HSPA8 Heat shock cognate 71 kDa protein in Bos taurus [P19120]

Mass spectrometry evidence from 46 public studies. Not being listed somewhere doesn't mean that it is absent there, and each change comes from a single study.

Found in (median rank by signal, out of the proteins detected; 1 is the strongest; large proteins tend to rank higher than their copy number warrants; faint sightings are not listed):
* MDBK cells | #10 of 3100 (1 study)
* MDBK cells (Bos taurus with Caprine alphaherpesvirus 1) | #10 of 3100 (1 study)
* blastocyst | #12 of 2200 (2 studies, 12 to 13)
* granulosa cells | #18 of 4100 (1 study)
* corpus luteum | #12 of 1700 (1 study)
* 4-6 cell embryo | #14 of 1600 (1 study)
* 8-12 cell embryo | #14 of 1600 (1 study)
* arcuate nucleus | #25 of 4300 (1 study)
* testis | #35 of 4400 (1 study)
* embryo | #22 of 1700 (1 study)
* cerebral cortex | #20 of 1200 (1 study)
* anterior pituitary | #37 of 3800 (1 study)
* oocytes | #16 of 700 (2 studies, 11 to 21)
* endometrial epithelial cells | #29 of 1700 (1 study)
* cumulus cells | #33 of 2100 (1 study)
* rumen epithelium | #44 of 3000 (1 study)
* kidney | #63 of 5200 (1 study)
* submandibular gland | #49 of 3100 (1 study)
* milk somatic cells | #39 of 1500 (1 study)
* myoblasts | #98 of 4800 (1 study)
* rumen wall | #53 of 560 (1 study)
* skeletal muscle | #56 of 580 (2 studies, 49 to 62)
* longissimus thoracis muscle | #62 of 600 (1 study)
* milk (Bos mutus with Bos taurus) | #51 of 410 (1 study)
* liver | #76 of 720 (1 study)
* vitreous humor | #120 of 1200 (1 study)
* milk | #89 of 400 (3 studies, 62 to 130)
* cottage cheese (microbial community with Bos taurus) | #160 of 700 (1 study)
* blood serum | #170 of 400 (1 study)
* sour cream (microbial community with Bos taurus) | #170 of 400 (1 study)
* yogurt (microbial community with Bos taurus) | #220 of 580 (1 study)
* sperm | #480 of 1700 (3 studies, 380 to 970)
* Brie cheese (microbial community with Bos taurus) | #810 of 1400 (1 study)

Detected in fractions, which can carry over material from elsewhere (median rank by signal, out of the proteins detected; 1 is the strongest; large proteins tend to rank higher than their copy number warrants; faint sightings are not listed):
* BL20 cells, extracellular vesicles (Bos taurus with Theileria annulata) | #4 of 810 (1 study)
* rod outer segments, membranes | #46 of 2900 (1 study)
* oviduct, decellularized extracellular matrix | #47 of 2500 (1 study)
* endometrium, decellularized extracellular matrix | #49 of 1900 (1 study)
* uterine fluid, extracellular vesicles | #56 of 1600 (2 studies, 27 to 86)
* lens cortex, soluble fraction | #43 of 710 (1 study)
* ovarian medulla, decellularized extracellular matrix | #87 of 2200 (1 study)
* retinal rod outer segment discs, soluble fraction | #24 of 140 (1 study)
* lens cortex, insoluble fraction | #74 of 1200 (1 study)
* ovarian cortex, decellularized extracellular matrix | #91 of 1900 (1 study)
* seminal plasma, extracellular vesicles | #100 of 1800 (1 study)
* milk, extracellular vesicles | #69 of 490 (1 study)
* infant formula, extracellular vesicles | #88 of 480 (1 study)
* bone, guanidine HCl extract | #100 of 620 (1 study)
* fetal bovine serum, small extracellular vesicles | #130 of 800 (1 study)
* blood serum, filter-retained particles | #150 of 1100 (1 study)
* heart, mitochondria | #300 of 3500 (1 study)
* retinal rod outer segment discs, membranes | #100 of 380 (1 study)
* liver, membranes | #210 of 1000 (1 study)
* vitreous humor, extracellular vesicles | #230 of 970 (1 study)

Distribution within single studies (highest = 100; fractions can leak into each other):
* oviduct decellularized extracellular matrix 100, endometrium decellularized extracellular matrix 81, ovarian medulla decellularized extracellular matrix 48, ovarian cortex decellularized extracellular matrix 41

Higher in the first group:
* culture medium of knee articular cartilage explants from 1-2-week-old calves; TNFα/IL-6/sIL-6R cytokines vs untreated: 2.2x (n=3)
* culture medium of knee articular cartilage explants from 1-2-week-old calves; injury plus cytokines vs untreated: 2x (n=3)
* small extracellular vesicles isolated by ultracentrifugation from foetal bovine serum; heat inactivation after EV depletion vs no heat inactivation: 2.8x (n=3)
* small extracellular vesicles isolated by ultracentrifugation from foetal bovine serum; heat inactivation after EV depletion vs heat inactivation before EV depletion: 2x (n=3)

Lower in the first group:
* culture medium of knee articular cartilage explants from 1-2-week-old calves; dexamethasone vs none, both with injury plus cytokines: 1.6x (n=3)
* primary bovine myoblast lines derived from skeletal muscle and expanded in culture; conventional differentiation medium vs undifferentiated myoblasts in myoblast medium: 1.7x (n=2)

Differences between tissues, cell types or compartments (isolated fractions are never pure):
* insoluble fraction of lens cortex fiber cells from bovine lenses; outer cortex region 2 vs inner cortex: 1.5x higher (n=4)
* soluble fraction of lens cortex fiber cells from bovine lenses; outer cortex region 2 vs inner cortex: 2.7x higher (n=4)